**Csde1, Cold shock domain-containing protein E1, Rattus norvegicus**

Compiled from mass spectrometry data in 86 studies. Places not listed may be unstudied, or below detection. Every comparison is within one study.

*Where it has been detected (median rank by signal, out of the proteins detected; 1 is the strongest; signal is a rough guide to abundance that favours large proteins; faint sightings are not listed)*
heart primordium | no. 420 of 7200 (1 study)
primitive heart tube | no. 440 of 7100 (1 study)
neurointermediate lobe of pituitary | no. 550 of 7400 (2 studies, 410 to 700)
INS-1 832/13 cells | no. 370 of 3200 (1 study)
INS-1 cells | no. 520 of 5000 (1 study)
lateral septum | no. 460 of 3800 (1 study)
oligodendrocyte precursor cells | no. 580 of 3400 (1 study)
frontal cortex | no. 770 of 5800 (2 studies, 550 to 990)
visual cortex | no. 470 of 1900 (1 study)
INS-1E cells | no. 850 of 6300 (2 studies, 320 to 1400)
medial prefrontal cortex | no. 720 of 4500 (1 study)
cortical neurons | no. 810 of 4700 (1 study)
left atrium | no. 910 of 5600 (1 study)
urine | no. 540 of 1900 (1 study)
RCS cells | no. 730 of 3400 (1 study)
kidney tubules | no. 980 of 5900 (1 study)
right atrium | no. 1000 of 5700 (1 study)
cultured neuronal cells | no. 1100 of 6300 (1 study)
PC12 cells | no. 810 of 3600 (3 studies, 580 to 1300)
thymus | no. 860 of 3800 (1 study)
left ventricle | no. 1000 of 5400 (1 study)
hippocampus | no. 950 of 4600 (8 studies, middle half 760 to 1600)
astrocytes | no. 860 of 3700 (1 study)
cardiomyocyte-neuron co-culture | no. 740 of 2500 (1 study)
right ventricle | no. 1100 of 5300 (1 study)
medial amygdala | no. 1100 of 4500 (1 study)
NR8383 cells | no. 1400 of 6000 (1 study)
glomerulus | no. 1400 of 6200 (1 study)
cardiomyocytes | no. 1100 of 3500 (4 studies, 380 to 1700)
trigeminal ganglion | no. 1300 of 4800 (1 study)
spinal cord | no. 1400 of 5500 (4 studies, 370 to 2800)
liver microtissues | no. 580 of 880 (1 study)
nucleus accumbens | no. 1500 of 5900 (2 studies, 550 to 2500)
bone marrow mesenchymal stromal cells | no. 1700 of 7300 (1 study)
C6 cells | no. 750 of 1300 (1 study)
cerebrospinal fluid | no. 650 of 990 (1 study)
submandibular gland | no. 1400 of 4700 (1 study)
testis | no. 1200 of 2900 (3 studies, 1200 to 1400)
heart | no. 1500 of 4300 (8 studies, middle half 780 to 2300)
lung | no. 1600 of 5100 (3 studies, 1400 to 2000)
kidney | no. 1700 of 5100 (5 studies, 1300 to 1900)
brain | no. 1400 of 3200 (7 studies, 660 to 2000)
liver | no. 1400 of 3500 (9 studies, middle half 1300 to 1500)
muscle | no. 920 of 1400 (1 study)
neocortex | no. 1400 of 3300 (1 study)
cardiac fibroblasts | no. 1300 of 2800 (1 study)
spermatids | no. 1600 of 4200 (1 study)
atrial cardiomyocytes | no. 1700 of 4400 (1 study)
prostate | no. 1600 of 3900 (1 study)
spleen | no. 1300 of 2600 (1 study)
skeletal muscle | no. 1300 of 2600 (2 studies, 1000 to 1600)
spermatocytes | no. 1700 of 4300 (1 study)
heart left ventricle | no. 1500 of 3300 (4 studies, 1200 to 1900)
cerebellar white matter | no. 2000 of 4900 (1 study)
cerebral cortex | no. 1800 of 3900 (1 study)
heart ventricle | no. 1400 of 2100 (1 study)
cerebellum molecular layer | no. 2100 of 5100 (1 study)
ovary | no. 1500 of 2400 (1 study)
R28 cells | no. 2000 of 4200 (1 study)
Sertoli cells | no. 2300 of 4400 (1 study)

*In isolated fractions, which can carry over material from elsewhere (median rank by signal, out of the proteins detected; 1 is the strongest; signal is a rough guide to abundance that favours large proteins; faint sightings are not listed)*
frontal cortex, synaptosomes | no. 660 of 6700 (1 study)
L6 myoblasts, membranes | no. 680 of 6200 (1 study)
cultured neurons, membranes | no. 650 of 2300 (1 study)
INS-1E cells, membranes | no. 1300 of 9300 (1 study)
INS-1E cells, cytoplasm | no. 1200 of 6800 (1 study)
INS-1E cells, nucleus | no. 1800 of 9300 (1 study)
liver, microsomes | no. 1600 of 5400 (1 study)

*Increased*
7-day myotubes vs undifferentiated myoblasts, in membrane-enriched fraction of rat L6 myoblast cell line differentiated into myotubes: 1.4-fold (n=3)

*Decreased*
Torin1 vs untreated, wild type, in rat RCS chondrosarcoma cells: 1.8-fold (n=4)
Torin1 vs untreated, Fam134a knockout, in rat RCS chondrosarcoma cells: 2-fold (n=4)
Torin1 vs untreated, Fam134a/b/c triple knockout, in rat RCS chondrosarcoma cells: 1.9-fold (n=4)
Torin1 vs untreated, Tex264 knockout, in rat RCS chondrosarcoma cells: 1.7-fold (n=4)

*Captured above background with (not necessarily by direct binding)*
UV crosslinked vs non-crosslinked, phenylephrine-treated cells, in RNA-interactome-capture pull-downs from cultured neonatal rat cardiomyocytes: 2.4-fold (n=2)

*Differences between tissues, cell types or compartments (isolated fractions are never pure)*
skeletal muscle vs liver, both fresh frozen, in Rattus norvegicus: 1.8-fold higher (n=4)
testis vs liver, both fresh frozen, in Rattus norvegicus: 1.7-fold higher (n=4)